NCAPD2, Condensin complex subunit 1, Homo sapiens (entries 1 to 298 of 895)

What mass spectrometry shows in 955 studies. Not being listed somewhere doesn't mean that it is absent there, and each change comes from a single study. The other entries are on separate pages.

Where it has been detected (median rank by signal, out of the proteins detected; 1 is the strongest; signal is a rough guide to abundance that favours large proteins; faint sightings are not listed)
- MDA-MB-231-LM2 cells  rank 94 of 5600 (1 study)
- LM2 cells  rank 150 of 7400 (1 study)
- NALM-6 cells  rank 180 of 8100 (1 study)
- OCI-Ly1 cells  rank 180 of 7900 (1 study)
- 1BR3-hTERT cells  rank 200 of 7400 (1 study)
- SNU-C5 cells (Homo sapiens with Escherichia coli)  rank 240 of 9100 (1 study)
- A549 cells (Homo sapiens with Simian adenovirus Y25 with Severe acute respiratory syndrome coronavirus 2)  rank 200 of 6400 (1 study)
- SNU-C5 cells  rank 250 of 8000 (1 study)
- bladder cancer cell lines  rank 220 of 4900 (1 study)
- cervical squamous cell carcinoma cells  rank 260 of 6300 (1 study)
- ovarian clear cell carcinoma cells  rank 290 of 6100 (1 study)
- 1321N1 cells  rank 410 of 11000 (1 study)
- Patu-T cells  rank 210 of 2800 (1 study)
- A549-hACE2 cells (Homo sapiens with Severe acute respiratory syndrome coronavirus 2)  rank 330 of 6700 (1 study)
- D283 Med cells  rank 410 of 9600 (1 study)
- stem cell-derived cerebral organoids  rank 330 of 5600 (1 study)
- giant cell tumor of bone cells  rank 370 of 7000 (1 study)
- GSC456 glioblastoma stem cells  rank 370 of 7000 (1 study)
- T2 cells  rank 310 of 4700 (1 study)
- A549-hACE2 cells  rank 370 of 6700 (1 study)
- UM-UC-3 cells  rank 290 of 4100 (2 studies, 170 to 420)
- NCI-H1568 cells  rank 390 of 7200 (1 study)
- ML-2 cells  rank 360 of 5800 (1 study)
- colorectal cancer organoids  rank 380 of 6200 (3 studies, 130 to 2800)
- JJN-3 cells  rank 460 of 8400 (1 study)
- K029A cells  rank 420 of 6600 (1 study)
- C-28/I2 cells  rank 320 of 3800 (1 study)
- A549 cells (Homo sapiens with Human adenovirus C serotype 5)  rank 400 of 5600 (1 study)
- HCT-15 cells  rank 390 of 5400 (1 study)
- LS1034 cells  rank 480 of 7900 (1 study)
- U1 cells (Homo sapiens with Human immunodeficiency virus 1)  rank 440 of 6400 (1 study)
- SNU-423 cells  rank 440 of 6600 (1 study)
- MEL202 R625G-DEG cells  rank 500 of 7900 (1 study)
- KBM-7 cells  rank 490 of 7500 (1 study)
- osteosarcoma cells  rank 470 of 7100 (1 study)
- A673 cells  rank 440 of 5900 (2 studies, 250 to 630)
- LNCaP AI cells  rank 480 of 6700 (1 study)
- embryoid bodies  rank 500 of 7200 (1 study)
- low-grade serous ovarian cancer cells  rank 360 of 3400 (1 study)
- NT2-D1 cells  rank 440 of 4800 (1 study)
- lymphoblastoid cells  rank 380 of 3600 (2 studies, 130 to 630)
- Ewing sarcoma xenograft tumors (Homo sapiens with Mus musculus)  rank 470 of 5600 (1 study)
- CHME3 cells  rank 390 of 3800 (1 study)
- HCCLM3 cells  rank 490 of 5800 (1 study)
- pancreatic stellate cells  rank 420 of 4200 (1 study)
- U937 cells  rank 490 of 5400 (6 studies, 220 to 1200)
- SW1990 cells  rank 560 of 7000 (1 study)
- JeKo-1 cells  rank 500 of 5500 (1 study)
- MOLT-4 cells  rank 520 of 5600 (2 studies, 490 to 550)
- 293T cells (Homo sapiens with Severe acute respiratory syndrome coronavirus 2)  rank 610 of 7600 (1 study)
- cultured cancer cells  rank 640 of 8300 (1 study)
- OCI-AML5 cells  rank 550 of 5900 (1 study)
- HEL92.1.7 cells  rank 550 of 5800 (1 study)
- SW1710 cells  rank 370 of 2500 (1 study)
- embryonic stem cells  rank 640 of 7200 (5 studies, 480 to 1900)
- renal proximal tubular epithelial cells (Homo sapiens with BK polyomavirus)  rank 660 of 7500 (1 study)
- RT-112 cells  rank 390 of 2600 (2 studies, 230 to 540)
- Hep3B2.1-7 cells  rank 620 of 6600 (1 study)
- Panc 10.05 cells  rank 560 of 5500 (1 study)
- OECM-1 cells  rank 630 of 6700 (1 study)
- COR-L24 cells  rank 720 of 8500 (1 study)
- HFFF-TERT fibroblasts  rank 650 of 6900 (2 studies, 510 to 790)
- RS4;11 cells  rank 600 of 5800 (1 study)
- A549 cells (Homo sapiens with Influenza B virus)  rank 580 of 5300 (1 study)
- MM6 cells  rank 610 of 5900 (1 study)
- HFFF-TERT fibroblasts (Homo sapiens with Vaccinia virus)  rank 660 of 6900 (2 studies, 520 to 810)
- SD-1 cells  rank 600 of 5700 (1 study)
- HUVEC-CS cells  rank 620 of 5900 (1 study)
- KG-1 cells  rank 620 of 6000 (1 study)
- HLE-B3 cells  rank 550 of 4600 (1 study)
- KG-1a cells  rank 620 of 6000 (1 study)
- urothelial cells  rank 710 of 7500 (1 study)
- bone marrow reticulocytes  rank 340 of 1700 (1 study)
- iPS cells  rank 480 of 3400 (5 studies, 340 to 1900)
- ERα-CALUX cells  rank 560 of 4700 (1 study)
- renal proximal tubular epithelial cells  rank 720 of 7500 (1 study)
- HFE145 cells  rank 410 of 2400 (1 study)
- urothelial cells (Homo sapiens with BK polyomavirus)  rank 720 of 7500 (1 study)
- iPSC-derived midbrain progenitor cells  rank 690 of 6700 (1 study)
- SW480 and SW620 cells  rank 510 of 3700 (1 study)
- fibroblasts (Homo sapiens with Murine respirovirus)  rank 740 of 7300 (1 study)
- SeAx cells  rank 510 of 3500 (1 study)
- SIG-M5 cells  rank 660 of 5800 (1 study)
- A1847 cells  rank 580 of 4400 (1 study)
- U2OS cells  rank 620 of 5000 (19 studies, middle half 240 to 840)
- HFFF-TERT fibroblasts (Homo sapiens with human cytomegalovirus)  rank 670 of 5800 (1 study)
- NCI-H23 cells  rank 660 of 5400 (2 studies, 610 to 710)
- 293T cells  rank 660 of 5400 (2 studies, 620 to 690)
- NCI-H929 cells  rank 830 of 8500 (1 study)
- GP2d cells  rank 710 of 6200 (1 study)
- OCI-AML2 cells  rank 660 of 5200 (2 studies, 560 to 750)
- KYSE-270 cells  rank 830 of 8300 (1 study)
- SET-2 cells  rank 710 of 5900 (1 study)
- cancer cell lines  rank 790 of 6900 (2 studies, 240 to 1300)
- RC-K8 cells  rank 840 of 7800 (1 study)
- CCRF-CEM cells  rank 580 of 3600 (1 study)
- SK-N-BE(2) cells (Homo sapiens with Human alphaherpesvirus 3)  rank 710 of 5600 (1 study)
- MDA-MB-468 cells  rank 750 of 6200 (4 studies, 160 to 900)
- KARPAS-45 cells  rank 560 of 3400 (1 study)
- Mono-Mac-6 cells  rank 740 of 6000 (1 study)
- HPB-ALL cells  rank 550 of 3200 (1 study)
- SK-BR-3 cells  rank 730 of 5600 (3 studies, 390 to 3000)
- triple-negative breast cancer cells  rank 470 of 2300 (1 study)
- AC16 cells (Homo sapiens with Severe acute respiratory syndrome coronavirus 2)  rank 650 of 4400 (1 study)
- SKM-1 cells  rank 770 of 6000 (1 study)
- SEM cells  rank 900 of 8100 (1 study)
- Huh7 cells (Homo sapiens with MERS coronavirus)  rank 830 of 6900 (1 study)
- LN-229 cells  rank 540 of 2900 (1 study)
- cultured breast cell line  rank 840 of 6900 (1 study)
- foreskin fibroblasts  rank 860 of 7200 (1 study)
- SUM159PT cells  rank 770 of 5600 (5 studies, 270 to 1700)
- PL-21 cells  rank 780 of 5700 (1 study)
- MCF7 and T47D cells  rank 880 of 7400 (1 study)
- LX-2 cells  rank 890 of 7300 (2 studies, 810 to 960)
- UT-7 cells  rank 800 of 5900 (1 study)
- A549 cells  rank 840 of 6400 (25 studies, middle half 660 to 1800)
- mammary epithelial and breast cancer cell lines  rank 690 of 4300 (1 study)
- SW480 cells  rank 870 of 6700 (8 studies, middle half 730 to 1100)
- activated CD4+ T cells  rank 620 of 3400 (1 study)
- RKO cells  rank 810 of 5600 (8 studies, middle half 730 to 1100)
- HEK293T cells (Homo sapiens with Severe acute respiratory syndrome coronavirus 2)  rank 780 of 5200 (1 study)
- lymphoma cell lines  rank 1000 of 9100 (1 study)
- Ewing sarcoma cells  rank 940 of 7300 (1 study)
- VM-Cub-1 cells  rank 540 of 2400 (1 study)
- LS180 cells  rank 1200 of 11000 (1 study)
- NCH82 cells  rank 570 of 2600 (1 study)
- LM3 cells  rank 810 of 5300 (1 study)
- HAP1 cells  rank 940 of 7000 (12 studies, middle half 430 to 1100)
- HPAC cells  rank 730 of 4300 (2 studies, 510 to 960)
- SCC61 cells  rank 650 of 3300 (1 study)
- WM239A cells  rank 950 of 7200 (1 study)
- LOUCY cells  rank 680 of 3600 (1 study)
- PNT1A cells  rank 830 of 5300 (1 study)
- OCI-AML3 cells  rank 750 of 4300 (3 studies, 680 to 1800)
- naive pluripotent stem cells  rank 750 of 4300 (1 study)
- H9 embryonic stem cells  rank 780 of 4600 (1 study)
- SQ20B cells  rank 660 of 3200 (1 study)
- T24 cells  rank 630 of 3000 (3 studies, 430 to 1800)
- THP-1 macrophages (Homo sapiens with Vaccinia virus)  rank 990 of 7200 (1 study)
- A549 cells (Homo sapiens with Influenza A virus)  rank 980 of 7100 (4 studies, 630 to 2000)
- SW620 cells  rank 840 of 5000 (6 studies, 640 to 1800)
- TIG-3 cells  rank 970 of 6700 (1 study)
- MOLT-16 cells  rank 690 of 3400 (1 study)
- tumor pericytes  rank 880 of 5600 (1 study)
- HL-60 cells  rank 870 of 5400 (5 studies, 300 to 1900)
- OV81.2 cells  rank 1000 of 7200 (1 study)
- iPSC-derived cardiac cells  rank 980 of 6800 (1 study)
- dermal microvascular endothelial cells  rank 970 of 6700 (2 studies, 700 to 1200)
- JSQ-3 cells  rank 680 of 3300 (1 study)
- Kasumi-1 cells  rank 800 of 4500 (3 studies, 710 to 900)
- P12-ICHIKAWA cells  rank 690 of 3300 (1 study)
- A-498 cells  rank 880 of 5300 (2 studies, 710 to 1000)
- iPSC-derived neuronal cells  rank 1100 of 7600 (1 study)
- neuroblastoma cells  rank 740 of 3800 (1 study)
- HaCaT cells (Homo sapiens with Human alphaherpesvirus 1)  rank 920 of 5800 (1 study)
- vertebra bone marrow  rank 890 of 5400 (1 study)
- RD cells (Homo sapiens with Enterovirus A71)  rank 620 of 2600 (1 study)
- induced pluripotent stem cells  rank 1100 of 7300 (17 studies, middle half 640 to 1400)
- Ramos cells  rank 830 of 4500 (5 studies, 430 to 1100)
- QBI-293 cells  rank 1000 of 7000 (1 study)
- SKOV3-IP1 cells  rank 1000 of 6300 (1 study)
- C1R cells  rank 590 of 2200 (1 study)
- HPNE cells  rank 880 of 4900 (1 study)
- PEER cells  rank 730 of 3400 (1 study)
- WPMY-1 cells  rank 700 of 3100 (1 study)
- EOL-1 cells  rank 970 of 5900 (1 study)
- SaOS-2 cells  rank 930 of 5400 (2 studies, 600 to 1300)
- BT-549 cells  rank 980 of 5900 (4 studies, 820 to 2200)
- Caco-2 cells  rank 970 of 5700 (4 studies, 530 to 1300)
- DAOY cells  rank 990 of 5900 (2 studies, 910 to 1100)
- HEK293T cells  rank 920 of 5100 (48 studies, middle half 600 to 1300)
- OVCAR-8 cells  rank 1000 of 6000 (3 studies, 240 to 1300)
- A375 cells  rank 990 of 5900 (12 studies, middle half 820 to 1400)
- Jurkat cells  rank 1000 of 6200 (17 studies, middle half 800 to 1500)
- U251 cells  rank 950 of 5400 (3 studies, 590 to 1100)
- PLB-985 cells  rank 990 of 5900 (1 study)
- iPSC-derived neural cells  rank 1200 of 8300 (1 study)
- Burkitt lymphoma tumor  rank 920 of 4900 (1 study)
- B-ALL cells  rank 570 of 1800 (1 study)
- HEK293T cells (Homo sapiens with Human immunodeficiency virus 1)  rank 380 of 800 (1 study)
- A431/CCKBR cells  rank 810 of 3500 (1 study)
- Caco-2 cells (Homo sapiens with Severe acute respiratory syndrome coronavirus 2)  rank 970 of 5100 (4 studies, 510 to 1400)
- BLM cells  rank 1200 of 7700 (1 study)
- bone marrow stromal stem cells  rank 830 of 3700 (1 study)
- CD8+ CAR-T cells  rank 1100 of 6400 (1 study)
- MFM223 and MDA-MB-231 cells  rank 1200 of 6900 (1 study)
- T-ALL cells  rank 960 of 4800 (2 studies, 610 to 1300)
- THP-1 cells (Homo sapiens with Semliki Forest virus)  rank 970 of 4900 (1 study)
- Huh7 cells (Homo sapiens with SARS coronavirus)  rank 1100 of 6500 (1 study)
- neural stem cells  rank 1300 of 8400 (2 studies, 990 to 1600)
- ACH-3P cells  rank 710 of 2600 (1 study)
- BJ-5ta cells  rank 1100 of 6400 (1 study)
- BxPC-3 cells  rank 820 of 3300 (3 studies, 810 to 1100)
- RPE1 cells  rank 880 of 3800 (4 studies, 590 to 3700)
- Flp-In 293 cells  rank 1200 of 7700 (1 study)
- IMR-32 cells  rank 800 of 3200 (1 study)
- KMS-34 cells  rank 970 of 4700 (1 study)
- ALL-SIL cells  rank 820 of 3300 (1 study)
- GAMG cells  rank 1200 of 7000 (2 studies, 720 to 1700)
- Flp-In T-REx 293 cells  rank 1300 of 8300 (1 study)
- osteoblasts  rank 1200 of 7100 (1 study)
- A549-ACE2 cells (Homo sapiens with Severe acute respiratory syndrome coronavirus 2)  rank 1100 of 5700 (3 studies, 620 to 1700)
- AsPC-1 cells  rank 1100 of 5300 (2 studies, 1000 to 1100)
- Calu-3 cells (Homo sapiens with Severe acute respiratory syndrome coronavirus 2)  rank 1300 of 7400 (4 studies, 740 to 4100)
- MO3.13 cells  rank 650 of 2000 (3 studies, 380 to 990)
- MDA-MB-231 cells  rank 990 of 4600 (36 studies, middle half 690 to 1400)
- HT-29 cells  rank 1300 of 7500 (5 studies, 430 to 2500)
- HK-2 cells (Homo sapiens with Severe acute respiratory syndrome coronavirus 2)  rank 960 of 4300 (1 study)
- HSB-2 cells  rank 850 of 3300 (1 study)
- hCMEC/D3 cells  rank 1100 of 5500 (2 studies, 840 to 1400)
- hTERT RPE-1 cells  rank 1200 of 7100 (3 studies, 440 to 1300)
- 92-1 cells  rank 800 of 2900 (1 study)
- trophoblast stem cells  rank 1100 of 5200 (2 studies, 640 to 1500)
- bone marrow mesenchymal stem cells  rank 1100 of 5500 (2 studies, 780 to 1400)
- MOLM-13 cells  rank 1100 of 4800 (4 studies, 480 to 1700)
- astrocytes  rank 740 of 2400 (1 study)
- low-density neutrophils  rank 870 of 3200 (1 study)
- RPMI-8226 cells  rank 1100 of 4900 (3 studies, 680 to 2100)
- BT-20 cells  rank 1200 of 6000 (2 studies, 530 to 1800)
- EA.hy926 cells  rank 1400 of 7900 (2 studies, 1300 to 1400)
- SH-SY5Y cells  rank 1300 of 7100 (15 studies, middle half 800 to 1800)
- HEK293T cells (Homo sapiens with Human immunodeficiency virus 2)  rank 440 of 820 (1 study)
- SK-MEL-28 cells  rank 1300 of 7000 (2 studies, 620 to 2000)
- Expi293F cells  rank 900 of 3400 (1 study)
- iPSC-derived astrocytes (Homo sapiens with JC polyomavirus)  rank 1400 of 7600 (1 study)
- AC16 cells  rank 1200 of 6500 (2 studies, 1200 to 1300)
- NT2 cells  rank 1200 of 6100 (2 studies, 860 to 1600)
- pancreatic cancer cells  rank 1200 of 6300 (3 studies, 810 to 2000)
- Hs 578T cells  rank 1200 of 5600 (2 studies, 950 to 1400)
- LS174T cells  rank 1100 of 4700 (2 studies, 940 to 1200)
- cancer-associated fibroblasts  rank 1300 of 6700 (2 studies, 730 to 1800)
- A549-ACE2 cells  rank 1200 of 5700 (3 studies, 570 to 1700)
- HEK293 cells  rank 1200 of 5700 (50 studies, middle half 860 to 1400)
- liver sinusoidal endothelial cells  rank 1300 of 6800 (1 study)
- SK-N-BE(2) cells  rank 1300 of 6600 (2 studies, 730 to 1800)
- brain endothelial cells  rank 1500 of 8500 (1 study)
- PSN1 cells  rank 1500 of 8900 (1 study)
- T-REx-293 cells  rank 1300 of 7100 (2 studies, 550 to 2100)
- H4 cells  rank 1100 of 5100 (1 study)
- WaGa cells (Homo sapiens with Merkel cell polyomavirus)  rank 1000 of 4200 (1 study)
- NB1 cells  rank 1500 of 8300 (2 studies, 790 to 2100)
- HT-1080 cells  rank 1100 of 5000 (5 studies, 400 to 2500)
- H1299 cells  rank 1400 of 7300 (3 studies, 1100 to 2300)
- NLF cells  rank 970 of 3600 (1 study)
- testis  rank 1200 of 5700 (1 study)
- N/TERT keratinocytes  rank 1100 of 4700 (1 study)
- HCT116 cells  rank 1200 of 5600 (30 studies, middle half 840 to 1900)
- DLD-1 cells  rank 1100 of 4200 (8 studies, middle half 830 to 1600)
- HBEC3-KT cells  rank 1100 of 4600 (1 study)
- ACHN cells  rank 970 of 3400 (1 study)
- OE19 cells  rank 950 of 3200 (1 study)
- MelJuSo cells  rank 1200 of 5000 (2 studies, 940 to 1400)
- H1792 cells  rank 900 of 2900 (1 study)
- NBL-S cells  rank 1000 of 3900 (1 study)
- NCI-H660 cells  rank 1600 of 9500 (1 study)
- A375R cells  rank 1300 of 5600 (1 study)
- HFE cells  rank 690 of 1700 (1 study)
- HMy2.C1R cells  rank 1500 of 7700 (1 study)
- LPS141 cells  rank 1400 of 6600 (1 study)
- MIA PaCa-2 cells  rank 1200 of 5200 (12 studies, middle half 1000 to 1600)
- OSU-CLL cells  rank 500 of 840 (1 study)
- 2102Ep cells  rank 960 of 3200 (1 study)
- RD cells  rank 1500 of 7700 (2 studies, 1200 to 1800)
- A549 cells (Homo sapiens with Severe acute respiratory syndrome coronavirus 2)  rank 1100 of 4100 (4 studies, 780 to 1500)
- HaCaT cells  rank 1500 of 7100 (4 studies, 810 to 2500)
- T47D cells  rank 1200 of 5200 (6 studies, 260 to 2500)
- K562 cells  rank 1400 of 6000 (22 studies, middle half 680 to 1700)
- glioma stem cells  rank 1500 of 7000 (3 studies, 1300 to 1600)
- NCI-H1650 cells  rank 1000 of 3300 (1 study)
- MAST109 cells  rank 1600 of 8700 (1 study)
- Mast97 cells  rank 1600 of 8700 (1 study)
- SW1463 cells  rank 1600 of 8600 (1 study)
- LUHMES cells  rank 1200 of 4700 (2 studies, 1000 to 1400)
- SU.86.86 cells  rank 1600 of 7900 (1 study)
- HEL cells  rank 1300 of 5500 (1 study)
- Huh7 cells  rank 1500 of 7400 (9 studies, middle half 1100 to 2400)
- hESC-derived organoids  rank 1500 of 7200 (1 study)
- THP-1 cells  rank 1200 of 4800 (16 studies, middle half 1100 to 1700)
- 143B cells  rank 1200 of 4500 (1 study)
- A2780 cells  rank 1500 of 7300 (3 studies, 1100 to 2700)
- H4 neuroglioma cells  rank 1100 of 3500 (1 study)
- gastric cancer cell lines  rank 1600 of 7500 (1 study)
- HSMM-C3 cells  rank 1200 of 4100 (1 study)
- ChiPS4 cells  rank 1100 of 3900 (1 study)
- U-87 MG cells  rank 1600 of 7400 (3 studies, 980 to 2300)
- OE33 cells  rank 1200 of 4600 (2 studies, 530 to 2000)
- SCaBER cells  rank 1400 of 5400 (1 study)
- MKL-1 cells (Homo sapiens with Merkel cell polyomavirus)  rank 1200 of 3900 (1 study)
- germinal vesicle oocytes  rank 1400 of 6000 (1 study)
- mesangial cells  rank 1500 of 6800 (1 study)
- Ishikawa cells  rank 1400 of 5400 (2 studies, 1000 to 1700)
- TT cells  rank 1700 of 8100 (1 study)
- DU145 cells  rank 1500 of 6200 (2 studies, 1400 to 1500)
- HEK293 Flp-In cells  rank 1700 of 8400 (1 study)
- NB4 cells  rank 1300 of 4900 (2 studies, 710 to 1900)
- blastocyst  rank 1400 of 5800 (1 study)
- Panc-1 cells  rank 1400 of 5900 (7 studies, 750 to 2300)
- aortic endothelial cells  rank 1700 of 8600 (1 study)